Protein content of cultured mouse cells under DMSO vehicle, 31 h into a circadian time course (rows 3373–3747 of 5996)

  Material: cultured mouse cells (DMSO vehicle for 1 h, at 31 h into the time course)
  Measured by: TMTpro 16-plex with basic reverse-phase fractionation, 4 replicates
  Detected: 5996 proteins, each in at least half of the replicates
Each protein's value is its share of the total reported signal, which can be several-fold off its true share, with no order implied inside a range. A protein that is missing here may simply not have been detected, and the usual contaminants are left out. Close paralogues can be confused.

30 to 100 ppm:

| Gene | Accession | Protein name |
| --- | --- | --- |
| Aamp | Q3TJ22 | Angio-associated migratory cell protein |
| Aass | Q99K67 | Alpha-aminoadipic semialdehyde synthase, mitochondrial |
| Acsf3 | Q3URE1 | Malonate--CoA ligase ACSF3, mitochondrial |
| Acyp1 | P56376 | Acylphosphatase-1 |
| Adck1 | Q9D0L4 | AarF domain-containing protein kinase 1 |
| Adissp | Q9D1K7 | Adipose-secreted signaling protein |
| Afg3l1 | Q920A7 | Mitochondrial inner membrane m-AAA protease component AFG3L1 |
| Aftph | Q80WT5 | Aftiphilin |
| Alad | P10518 | Delta-aminolevulinic acid dehydratase |
| Alg1 | Q921Q3 | Chitobiosyldiphosphodolichol beta-mannosyltransferase |
| Alg9 | Q8VDI9 | Alpha-1,2-mannosyltransferase ALG9 |
| Alpl | P09242 | Alkaline phosphatase, tissue-nonspecific isozyme |
| Ankib1 | Q6ZPS6 | Ankyrin repeat and IBR domain-containing protein 1 |
| Ankrd44 | B2RXR6 | Serine/threonine-protein phosphatase 6 regulatory ankyrin repeat subunit B |
| Anln | Q8K298 | Anillin |
| Anpep | P97449 | Aminopeptidase N |
| Aoc3 | O70423 | Amine oxidase [copper-containing] 3 |
| Ap3s1 | Q9DCR2 | AP-3 complex subunit sigma-1 |
| Apbb1ip | Q8R5A3 | Amyloid beta A4 precursor protein-binding family B member 1-interacting protein |
| Apoo | Q9DCZ4 | MICOS complex subunit Mic26 |
| Aqr | Q8CFQ3 | RNA helicase aquarius |
| Araf | P04627 | Serine/threonine-protein kinase A-Raf |
| Arb2a | Q3TNH5 | Cotranscriptional regulator ARB2A |
| Arhgap12 | Q8C0D4 | Rho GTPase-activating protein 12 |
| Arhgap5 | P97393 | Rho GTPase-activating protein 5 |
| Arl6ip1 | Q9JKW0 | ADP-ribosylation factor-like protein 6-interacting protein 1 |
| Ascc1 | Q9D8Z1 | Activating signal cointegrator 1 complex subunit 1 |
| Atf7ip | Q7TT18 | Activating transcription factor 7-interacting protein 1 |
| Atg3 | Q9CPX6 | Ubiquitin-like-conjugating enzyme ATG3 |
| Atn1 | O35126 | Atrophin-1 |
| Atp6v0a2 | P15920 | V-type proton ATPase 116 kDa subunit a 2 |
| Atp9b | P98195 | Probable phospholipid-transporting ATPase IIB |
| Bad | Q61337 | Bcl2-associated agonist of cell death |
| Bak1 | O08734 | Bcl-2 homologous antagonist/killer |
| Bcas2 | Q9D287 | Pre-mRNA-splicing factor SPF27 |
| Bckdha | P50136 | 2-oxoisovalerate dehydrogenase subunit alpha, mitochondrial |
| Bet1 | O35623 | BET1 homolog |
| Bmp1 | P98063 | Bone morphogenetic protein 1 |
| Bmp2k | Q91Z96 | BMP-2-inducible protein kinase |
| Bpnt2 | Q80V26 | Golgi-resident adenosine 3',5'-bisphosphate 3'-phosphatase |
| Braf | P28028 | Serine/threonine-protein kinase B-raf |
| Brd2 | Q7JJ13 | Bromodomain-containing protein 2 |
| Brd8 | Q8R3B7 | Bromodomain-containing protein 8 |
| Cant1 | Q8VCF1 | Soluble calcium-activated nucleotidase 1 |
| Ccdc88a | Q5SNZ0 | Girdin |
| Cd2bp2 | Q9CWK3 | CD2 antigen cytoplasmic tail-binding protein 2 |
| Cdc37l1 | Q9CZP7 | Hsp90 co-chaperone Cdc37-like 1 |
| Cdkal1 | Q91WE6 | Threonylcarbamoyladenosine tRNA methylthiotransferase |
| Cep170b | Q80U49 | Centrosomal protein of 170 kDa protein B |
| Cept1 | Q8BGS7 | Choline/ethanolaminephosphotransferase 1 |
| Chmp6 | P0C0A3 | Charged multivesicular body protein 6 |
| Ciao1 | Q99KN2 | Probable cytosolic iron-sulfur protein assembly protein CIAO1 |
| Ckap2 | Q3V1H1 | Cytoskeleton-associated protein 2 |
| Clcn7 | O70496 | H(+)/Cl(-) exchange transporter 7 |
| Clns1a | Q61189 | Methylosome subunit pICln |
| Clybl | Q8R4N0 | Citramalyl-CoA lyase, mitochondrial |
| Cmtr1 | Q9DBC3 | Cap-specific mRNA (nucleoside-2'-O-)-methyltransferase 1 |
| Cnnm3 | Q32NY4 | Metal transporter CNNM3 |
| Cnot10 | Q8BH15 | CCR4-NOT transcription complex subunit 10 |
| Coa7 | Q921H9 | Cytochrome c oxidase assembly factor 7 |
| Coasy | Q9DBL7 | Bifunctional coenzyme A synthase |
| Commd7 | Q8BG94 | COMM domain-containing protein 7 |
| Cops6 | O88545 | COP9 signalosome complex subunit 6 |
| Cox7a2l | Q61387 | Cytochrome c oxidase subunit 7A2-like, mitochondrial |
| Cpped1 | Q8BFS6 | Serine/threonine-protein phosphatase CPPED1 |
| Cpz | Q8R4V4 | Carboxypeptidase Z |
| Crebbp | P45481 | Histone lysine acetyltransferase CREBBP |
| Crim1 | Q9JLL0 | Cysteine-rich motor neuron 1 protein |
| Crnkl1 | P63154 | Crooked neck-like protein 1 |
| Csf1 | P07141 | Macrophage colony-stimulating factor 1 |
| Ctbp2 | P56546 | C-terminal-binding protein 2 |
| Ctdsp1 | P58466 | Carboxy-terminal domain RNA polymerase II polypeptide A small phosphatase 1 |
| Czib | Q8BHG2 | CXXC motif containing zinc binding protein |
| Dctn6 | Q9WUB4 | Dynactin subunit 6 |
| Ddi2 | A2ADY9 | Protein DDI1 homolog 2 |
| Ddx51 | Q6P9R1 | ATP-dependent RNA helicase DDX51 |
| Dennd2b | Q924W7 | DENN domain-containing protein 2B |
| Dhcr7 | O88455 | 7-dehydrocholesterol reductase |
| Dhrs11 | Q3U0B3 | Dehydrogenase/reductase SDR family member 11 |
| Dnajb6 | O54946 | DnaJ homolog subfamily B member 6 |
| Dnajc16 | Q80TN4 | DnaJ homolog subfamily C member 16 |
| Dnajc5 | P60904 | DnaJ homolog subfamily C member 5 |
| Dpp8 | Q80YA7 | Dipeptidyl peptidase 8 |
| Dvl2 | Q60838 | Segment polarity protein dishevelled homolog DVL-2 |
| Ears2 | Q9CXJ1 | Nondiscriminating glutamyl-tRNA synthetase EARS2, mitochondrial |
| Eed | Q921E6 | Polycomb protein EED |
| Efnb1 | P52795 | Ephrin-B1 |
| Ehmt2 | Q9Z148 | Histone-lysine N-methyltransferase EHMT2 |
| Eif4a3l2 | A0A0N4SVP8 | Eukaryotic initiation factor 4A-III |
| Eipr1 | Q8K0G5 | EARP and GARP complex-interacting protein 1 |
| Emc2 | Q9CRD2 | ER membrane protein complex subunit 2 |
| Entpd5 | Q9WUZ9 | Ectonucleoside triphosphate diphosphohydrolase 5 |
| Evi5l | H3BL92 | Ecotropic viral integration site 5 like |
| Evl | P70429 | Ena/VASP-like protein |
| Exosc3 | Q7TQK4 | Exosome complex component RRP40 |
| Extl3 | Q9WVL6 | Exostosin-like 3 |
| Fads1 | Q920L1 | Acyl-CoA (8-3)-desaturase |
| Fam110c | Q8VE94 | Protein FAM110C |
| Fam136a | Q9CR98 | Protein FAM136A |
| Fam162a | Q9D6U8 | Protein FAM162A |
| Fam20b | Q8VCS3 | Glycosaminoglycan xylosylkinase |
| Fam234a | Q8C0Z1 | Protein FAM234A |
| Fam98a | Q3TJZ6 | Protein FAM98A |
| Fbln5 | Q9WVH9 | Fibulin-5 |
| Fbxl15 | Q91W61 | F-box/LRR-repeat protein 15 |
| Fbxl8 | Q8CIG9 | F-box/LRR-repeat protein 8 |
| Fzd1 | O70421 | Frizzled-1 |
| Gale | Q8R059 | UDP-glucose 4-epimerase |
| Galnt4 | O08832 | Polypeptide N-acetylgalactosaminyltransferase 4 |
| Gapdhrt | S4R1W1 | Glyceraldehyde-3-phosphate dehydrogenase |
| Garre1 | Q8C5X1 | Granule associated Rac and RHOG effector 1 |
| Gcat | O88986 | 2-amino-3-ketobutyrate coenzyme A ligase, mitochondrial |
| Gemin4 | Q6P6L6 | Gem (Nuclear organelle) associated protein 4 |
| Gfus | P23591 | GDP-L-fucose synthase |
| Gmppa | Q922H4 | Mannose-1-phosphate guanylyltransferase regulatory subunit alpha |
| Gnl2 | Q99LH1 | Nucleolar GTP-binding protein 2 |
| Gnpat | P98192 | Dihydroxyacetone phosphate acyltransferase |
| Gnptab | Q69ZN6 | N-acetylglucosamine-1-phosphotransferase subunits alpha/beta |
| Golga1 | Q9CW79 | Golgin subfamily A member 1 |
| Got1 | P05201 | Aspartate aminotransferase, cytoplasmic |
| Gpr39 | Q5U431 | G-protein coupled receptor 39 |
| Grcc10 | O35127 | Protein C10 |
| Gripap1 | Q8VD04 | GRIP1-associated protein 1 |
| Grk5 | Q8VEB1 | G protein-coupled receptor kinase 5 |
| Grwd1 | Q810D6 | Glutamate-rich WD repeat-containing protein 1 |
| Gsdmd | Q9D8T2 | Gasdermin-D |
| Gsk3a | Q2NL51 | Glycogen synthase kinase-3 alpha |
| Gtf3c5 | Q8R2T8 | General transcription factor 3C polypeptide 5 |
| Heatr3 | Q8BQM4 | HEAT repeat-containing protein 3 |
| Heatr5a | Q5PRF0 | HEAT repeat-containing protein 5A |
| Helz | Q6DFV5 | Probable helicase with zinc finger domain |
| Hras | Q61411 | GTPase HRas |
| Hspbap1 | Q8BK58 | HSPB1-associated protein 1 |
| Iap | P03975 | IgE-binding protein |
| Ifi205a | Q8CGE8 | Interferon-activable protein 205-A |
| Ifngr1 | P15261 | Interferon gamma receptor 1 |
| Igf1r | Q60751 | Insulin-like growth factor 1 receptor |
| Ints7 | Q7TQK1 | Integrator complex subunit 7 |
| Ipo8 | Q7TMY7 | Importin-8 |
| Irak4 | Q8R4K2 | Interleukin-1 receptor-associated kinase 4 |
| Irf2bp2 | E9Q1P8 | Interferon regulatory factor 2-binding protein 2 |
| Irgq | Q8VIM9 | Immunity-related GTPase family Q protein |
| Isoc2a | P85094 | Isochorismatase domain-containing protein 2A |
| Itm2b | O89051 | Integral membrane protein 2B |
| Jagn1 | Q5XKN4 | Protein jagunal homolog 1 |
| Kctd10 | Q922M3 | BTB/POZ domain-containing adapter for CUL3-mediated RhoA degradation protein 3 |
| Kdm2a | P59997 | Lysine-specific demethylase 2A |
| Keap1 | Q9Z2X8 | Kelch-like ECH-associated protein 1 |
| Kidins220 | E9Q9B7 | Kinase D-interacting substrate of 220 kDa |
| Kpna1 | Q60960 | Importin subunit alpha-5 |
| Krr1 | Q8BGA5 | KRR1 small subunit processome component homolog |
| Lamtor3 | O88653 | Ragulator complex protein LAMTOR3 |
| Lancl1 | O89112 | Glutathione S-transferase LANCL1 |
| Leo1 | Q5XJE5 | RNA polymerase-associated protein LEO1 |
| Llgl1 | Q80Y17 | Lethal(2) giant larvae protein homolog 1 |
| Llgl2 | Q3TJ91 | LLGL scribble cell polarity complex component 2 |
| Lmbrd2 | Q8C561 | G-protein coupled receptor-associated protein LMBRD2 |
| Lox | P28301 | Protein-lysine 6-oxidase |
| Lrrc8a | Q80WG5 | Volume-regulated anion channel subunit LRRC8A |
| Lsg1 | Q3UM18 | Large subunit GTPase 1 homolog |
| Macrod1 | Q922B1 | ADP-ribose glycohydrolase MACROD1 |
| Mad2l1 | Q9Z1B5 | Mitotic spindle assembly checkpoint protein MAD2A |
| Mapkapk2 | P49138 | MAP kinase-activated protein kinase 2 |
| Mbd2 | Q9Z2E1 | Methyl-CpG-binding domain protein 2 |
| Mcrip1 | Q3UGS4 | Mapk-regulated corepressor-interacting protein 1 |
| Medag | Q14BA6 | Mesenteric estrogen-dependent adipogenesis protein |
| Mgst3 | Q9CPU4 | Glutathione S-transferase 3, mitochondrial |
| Micu2 | Q8CD10 | Calcium uptake protein 2, mitochondrial |
| Mien1 | Q9CQ86 | Migration and invasion enhancer 1 |
| Mocs1 | Q5RKZ7 | Molybdenum cofactor biosynthesis protein 1 |
| Mpc1 | P63030 | Mitochondrial pyruvate carrier 1 |
| Mpp2 | Q9WV34 | MAGUK p55 subfamily member 2 |
| Mrpl13 | Q9D1P0 | Large ribosomal subunit protein uL13m |
| Mrpl24 | Q9CQ06 | Large ribosomal subunit protein uL24m |
| Mrpl39 | Q9JKF7 | Large ribosomal subunit protein mL39 |
| Mrps15 | Q9DC71 | Small ribosomal subunit protein uS15m |
| Mrps17 | Q9CQE3 | Small ribosomal subunit protein uS17m |
| Mrps2 | Q924T2 | Small ribosomal subunit protein uS2m |
| Mrto4 | Q9D0I8 | mRNA turnover protein 4 homolog |
| Msrb3 | Q8BU85 | Methionine-R-sulfoxide reductase B3, mitochondrial |
| Mtatp8 | P03930 | ATP synthase F(0) complex subunit 8 |
| Mtco2 | P00405 | Cytochrome c oxidase subunit 2 |
| Mtmr3 | Q8K296 | Phosphatidylinositol-3,5-bisphosphate 3-phosphatase MTMR3 |
| Mtmr9 | Q9Z2D0 | Myotubularin-related protein 9 |
| Mtss1 | Q8R1S4 | Protein MTSS 1 |
| Mxra7 | Q9CZH7 | Matrix-remodeling-associated protein 7 |
| Mylk | Q6PDN3 | Myosin light chain kinase, smooth muscle |
| Myo10 | F8VQB6 | Unconventional myosin-X |
| Myo7a | P97479 | Unconventional myosin-VIIa |
| Naa40 | Q8VE10 | N-alpha-acetyltransferase 40 |
| Naaa | Q9D7V9 | N-acylethanolamine-hydrolyzing acid amidase |
| Naprt | Q8CC86 | Nicotinate phosphoribosyltransferase |
| Nbeal1 | E9PYP2 | Neurobeachin like 1 |
| Ncbp3 | Q8BZR9 | Nuclear cap-binding protein subunit 3 |
| Ndufa3 | Q9CQ91 | NADH dehydrogenase [ubiquinone] 1 alpha subcomplex subunit 3 |
| Ndufb3 | Q9CQZ6 | NADH dehydrogenase [ubiquinone] 1 beta subcomplex subunit 3 |
| Ndufc2 | Q9CQ54 | NADH dehydrogenase [ubiquinone] 1 subunit C2 |
| Ndufv3 | Q8BK30 | NADH dehydrogenase [ubiquinone] flavoprotein 3, mitochondrial |
| Nelfa | Q8BG30 | Negative elongation factor A |
| Nfix | P70257 | Nuclear factor 1 X-type |
| Nfx1 | B1AY10 | Transcriptional repressor NF-X1 |
| Ngly1 | Q9JI78 | Peptide-N(4)-(N-acetyl-beta-glucosaminyl)asparagine amidase |
| Nhsl1 | Q8CAF4 | NHS-like protein 1 |
| Nisch | Q80TM9 | Nischarin |
| Noc3l | Q8VI84 | Nucleolar complex protein 3 homolog |
| Nol6 | Q8R5K4 | Nucleolar protein 6 |
| Nrbf2 | Q8VCQ3 | Nuclear receptor-binding factor 2 |
| Nsa2 | Q9CR47 | Ribosome biogenesis protein NSA2 homolog |
| Nt5c2 | Q3V1L4 | Cytosolic purine 5'-nucleotidase |
| Ntpcr | Q9CQA9 | Cancer-related nucleoside-triphosphatase homolog |
| Nup43 | P59235 | Nucleoporin Nup43 |
| Ocrl | Q6NVF0 | Inositol polyphosphate 5-phosphatase OCRL |
| Osbpl2 | Q8BX94 | Oxysterol-binding protein-related protein 2 |
| Otud4 | B2RRE7 | OTU domain-containing protein 4 |
| Pacs1 | Q8K212 | Phosphofurin acidic cluster sorting protein 1 |
| Parn | Q8VDG3 | Poly(A)-specific ribonuclease PARN |
| Parp10 | Q8CIE4 | Protein mono-ADP-ribosyltransferase PARP10 |
| Pcyt2 | Q922E4 | Ethanolamine-phosphate cytidylyltransferase |
| Pdcd10 | Q8VE70 | Programmed cell death protein 10 |
| Pdf | S4R2K0 | Peptide deformylase, mitochondrial |
| Pdgfrb | P05622 | Platelet-derived growth factor receptor beta |
| Pdpk1 | Q9Z2A0 | 3-phosphoinositide-dependent protein kinase 1 |
| Pet100 | P0DJE0 | Protein PET100 homolog, mitochondrial |
| Pfdn4 | Q3UWL8 | Prefoldin subunit 4 |
| Pggt1b | Q8BUY9 | Geranylgeranyl transferase type-1 subunit beta |
| Phf11 | A6H5X4 | PHD finger protein 11 |
| Phlda1 | Q62392 | Pleckstrin homology-like domain family A member 1 |
| Pigx | Q99LV7 | GPI alpha-1,4-mannosyltransferase I, stabilizing subunit |
| Pik3ca | P42337 | Phosphatidylinositol 4,5-bisphosphate 3-kinase catalytic subunit alpha isoform |
| Pikfyve | Q9Z1T6 | 1-phosphatidylinositol 3-phosphate 5-kinase |
| Pitpnm1 | O35954 | Membrane-associated phosphatidylinositol transfer protein 1 |
| Plekhg3 | Q4VAC9 | Pleckstrin homology domain-containing family G member 3 |
| Plekhg5 | Q66T02 | Pleckstrin homology domain-containing family G member 5 |
| Plk1 | Q07832 | Serine/threonine-protein kinase PLK1 |
| Plxna1 | P70206 | Plexin-A1 |
| Polr1d | P97304 | DNA-directed RNA polymerases I and III subunit RPAC2 |
| Polr2d | Q9D7M8 | DNA-directed RNA polymerase II subunit RPB4 |
| Ppan | Q91YU8 | Suppressor of SWI4 1 homolog |
| Ppil4 | Q9CXG3 | Peptidyl-prolyl cis-trans isomerase-like 4 |
| Ppp1r14b | Q62084 | Protein phosphatase 1 regulatory subunit 14B |
| Ppp2ca | P63330 | Serine/threonine-protein phosphatase 2A catalytic subunit alpha isoform |
| Ppp3r1 | Q63810 | Calcineurin subunit B type 1 |
| Ppp6r1 | Q7TSI3 | Serine/threonine-protein phosphatase 6 regulatory subunit 1 |
| Prcp | Q7TMR0 | Lysosomal Pro-X carboxypeptidase |
| Prkar2b | P31324 | cAMP-dependent protein kinase type II-beta regulatory subunit |
| Prkci | Q62074 | Protein kinase C iota type |
| Psma3 | O70435 | Proteasome subunit alpha type-3 |
| Psmb8 | P28063 | Proteasome subunit beta type-8 |
| Psme4 | Q5SSW2 | Proteasome activator complex subunit 4 |
| Ptdss1 | Q99LH2 | Phosphatidylserine synthase 1 |
| Pten | O08586 | Phosphatidylinositol 3,4,5-trisphosphate 3-phosphatase and dual-specificity protein phosphatase PTEN |
| Ptk2b | Q9QVP9 | Protein-tyrosine kinase 2-beta |
| Pus10 | Q9D3U0 | tRNA pseudouridine synthase Pus10 |
| Q6PIU9 | Q6PIU9 | Uncharacterized protein FLJ45252 homolog |
| Rab13 | Q9DD03 | Ras-related protein Rab-13 |
| Rab23 | P35288 | Ras-related protein Rab-23 |
| Rab6a | P35279 | Ras-related protein Rab-6A |
| Rab7b | Q8VEA8 | Ras-related protein Rab-7b |
| Ralb | Q9JIW9 | Ras-related protein Ral-B |
| Ralgapb | Q8BQZ4 | Ral GTPase-activating protein subunit beta |
| Rapgef1 | A0A5F8MPI9 | CRK SH3-binding GNRP |
| Rars2 | Q3U186 | Probable arginine--tRNA ligase, mitochondrial |
| Rbbp5 | Q8BX09 | Retinoblastoma-binding protein 5 |
| Rbfox2 | Q8BP71 | RNA binding protein fox-1 homolog 2 |
| Rbm39 | Q8VH51 | RNA-binding protein 39 |
| Rbm45 | Q8BHN5 | RNA-binding protein 45 |
| Rbm7 | Q9CQT2 | RNA-binding protein 7 |
| Rdh13 | Q8CEE7 | Retinol dehydrogenase 13 |
| Rel | P15307 | Proto-oncogene c-Rel |
| Relb | Q04863 | Transcription factor RelB |
| Rer1 | Q9CQU3 | Protein RER1 |
| Rfx1 | P48377 | MHC class II regulatory factor RFX1 |
| Rhbdf2 | Q80WQ6 | Inactive rhomboid protein 2 |
| Rhoc | Q62159 | Rho-related GTP-binding protein RhoC |
| Rilpl1 | Q9JJC6 | RILP-like protein 1 |
| Riox2 | Q8CD15 | Ribosomal oxygenase 2 |
| Rpl7l1 | Q9D8M4 | Large ribosomal subunit protein uL30-like 1 |
| Rufy2 | Q8R4C2 | RUN and FYVE domain-containing protein 2 |
| Rwdd1 | Q9CQK7 | RWD domain-containing protein 1 |
| Sars2 | Q9JJL8 | Serine--tRNA ligase, mitochondrial |
| Scd2 | P13011 | Stearoyl-CoA desaturase 2 |
| Sco2 | Q8VCL2 | Protein SCO2 homolog, mitochondrial |
| Sdc4 | O35988 | Syndecan-4 |
| Serinc1 | Q9QZI8 | Serine incorporator 1 |
| Sf3b5 | Q923D4 | Splicing factor 3B subunit 5 |
| Sfr1 | Q8BP27 | Swi5-dependent recombination DNA repair protein 1 homolog |
| Sgpp1 | Q9JI99 | Sphingosine-1-phosphate phosphatase 1 |
| Sh3bp4 | Q921I6 | SH3 domain-binding protein 4 |
| Shb | Q6PD21 | SH2 domain-containing adapter protein B |
| Slc25a22 | Q9D6M3 | Mitochondrial glutamate carrier 1 |
| Slc30a5 | Q8R4H9 | Proton-coupled zinc antiporter SLC30A5 |
| Slc30a9 | Q5IRJ6 | Proton-coupled zinc antiporter SLC30A9, mitochondrial |
| Slc35c1 | Q8BLX4 | GDP-fucose transporter 1 |
| Slc35f6 | Q8VE96 | Solute carrier family 35 member F6 |
| Slc39a10 | Q6P5F6 | Zinc transporter ZIP10 |
| Slc43a3 | A2AVZ9 | Equilibrative nucleobase transporter 1 |
| Slc9a6 | A1L3P4 | Sodium/hydrogen exchanger 6 |
| Smarcc1 | P97496 | SWI/SNF complex subunit SMARCC1 |
| Snip1 | Q8BIZ6 | Smad nuclear-interacting protein 1 |
| Snrpe | P62305 | Small nuclear ribonucleoprotein E |
| Sorcs2 | Q9EPR5 | VPS10 domain-containing receptor SorCS2 |
| Srcap | A0A087WQ44 | Snf2-related CREBBP activator protein |
| Srp9 | P49962 | Signal recognition particle 9 kDa protein |
| Srsf10 | Q9R0U0 | Serine/arginine-rich splicing factor 10 |
| St7 | Q99M96 | Suppressor of tumorigenicity 7 protein |
| Stim2 | P83093 | Stromal interaction molecule 2 |
| Stk38 | Q91VJ4 | Serine/threonine-protein kinase 38 |
| Strbp | Q91WM1 | Spermatid perinuclear RNA-binding protein |
| Sts | P50427 | Steryl-sulfatase |
| Stxbp2 | Q64324 | Syntaxin-binding protein 2 |
| Synj2bp | Q9D6K5 | Synaptojanin-2-binding protein |
| Taco1 | Q8K0Z7 | Translational activator of cytochrome c oxidase 1 |
| Tamm41 | Q3TUH1 | Phosphatidate cytidylyltransferase, mitochondrial |
| Tbcel | Q8C5W3 | Tubulin-specific chaperone cofactor E-like protein |
| Tbl1xr1 | Q8BHJ5 | F-box-like/WD repeat-containing protein TBL1XR1 |
| Tcaf1 | Q8BNE1 | TRPM8 channel-associated factor 1 |
| Tgs1 | Q923W1 | Trimethylguanosine synthase |
| Timp2 | P25785 | Metalloproteinase inhibitor 2 |
| Tmeff2 | Q9QYM9 | Tomoregulin-2 |
| Tmem106b | Q80X71 | Transmembrane protein 106B |
| Tmem120a | Q8C1E7 | Transmembrane protein 120A |
| Tmem176a | Q9DCS1 | Transmembrane protein 176A |
| Tmem19 | Q91W52 | Transmembrane protein 19 |
| Tmem230 | Q8CIB6 | Transmembrane protein 230 |
| Tomm22 | Q9CPQ3 | Mitochondrial import receptor subunit TOM22 homolog |
| Tor1a | Q9ER39 | Torsin-1A |
| Tpmt | O55060 | Thiopurine S-methyltransferase |
| Tprn | A2AI08 | Taperin |
| Traf2 | P39429 | TNF receptor-associated factor 2 |
| Trappc12 | Q8K2L8 | Trafficking protein particle complex subunit 12 |
| Trappc13 | Q3TIR1 | Trafficking protein particle complex subunit 13 |
| Trappc6b | Q9D289 | Trafficking protein particle complex subunit 6B |
| Trim23 | Q8BGX0 | E3 ubiquitin-protein ligase TRIM23 |
| Trim65 | Q8BFW4 | E3 ubiquitin-protein ligase TRIM65 |
| Trio | Q0KL02 | Triple functional domain protein |
| Trir | Q9D735 | Telomerase RNA component interacting RNase |
| Trmt112 | Q9DCG9 | Multifunctional methyltransferase subunit TRM112-like protein |
| Tsc2 | Q61037 | Tuberin |
| Tst | P52196 | Thiosulfate sulfurtransferase |
| Ttc38 | A3KMP2 | Tetratricopeptide repeat protein 38 |
| Txndc15 | Q6P6J9 | Thioredoxin domain-containing protein 15 |
| Txnl4a | P83877 | Thioredoxin-like protein 4A |
| Uck2 | Q99PM9 | Uridine-cytidine kinase 2 |
| Uckl1 | Q91YL3 | Uridine-cytidine kinase-like 1 |
| Uevld | Q3U1V6 | Ubiquitin-conjugating enzyme E2 variant 3 |
| Uprt | B1AVZ0 | Uracil phosphoribosyltransferase homolog |
| Uqcr10 | Q8R1I1 | Cytochrome b-c1 complex subunit 9 |
| Usp25 | P57080 | Ubiquitin carboxyl-terminal hydrolase 25 |
| Uvrag | Q8K245 | UV radiation resistance-associated protein |
| Vars2 | Q3U2A8 | Valine--tRNA ligase, mitochondrial |
| Vezf1 | Q5SXC4 | Vascular endothelial zinc finger 1 |
| Vma22 | Q8VE99 | Vacuolar ATPase assembly protein VMA22 |
| Vps26c | O35075 | Vacuolar protein sorting-associated protein 26C |
| Vps41 | Q5KU39 | Vacuolar protein sorting-associated protein 41 homolog |
| Vps45 | P97390 | Vacuolar protein sorting-associated protein 45 |
| Vti1b | O88384 | Vesicle transport through interaction with t-SNAREs homolog 1B |
| Wdr3 | Q8BHB4 | WD repeat-containing protein 3 |
| Wdr35 | Q8BND3 | WD repeat-containing protein 35 |
| Wdr77 | Q99J09 | Methylosome protein WDR77 |
| Wfs1 | P56695 | Wolframin |
| Wnt5a | P22725 | Protein Wnt-5a |
| Ythdc1 | E9Q5K9 | YTH domain-containing protein 1 |
| Ythdf1 | P59326 | YTH domain-containing family protein 1 |
| Yy1 | Q00899 | Transcriptional repressor protein YY1 |
| Zbp1 | Q9QY24 | Z-DNA-binding protein 1 |
| Zbtb8os | Q505B7 | Protein archease |
| Zc3h7b | F8VPP8 | Zinc finger CCCH type containing 7B |
| Zfyve1 | Q810J8 | Zinc finger FYVE domain-containing protein 1 |
| Zfyve19 | Q9DAZ9 | Abscission/NoCut checkpoint regulator |
| Zfyve26 | Q5DU37 | Zinc finger FYVE domain-containing protein 26 |
| Znf22 | Q9ERU3 | Zinc finger protein 22 |
| Znf281 | Q99LI5 | Zinc finger protein 281 |
| Znf462 | B1AWL2 | Zinc finger protein 462 |
| Znf532 | Q6NXK2 | Zinc finger protein 532 |
| Znrd2 | P56873 | Protein ZNRD2 |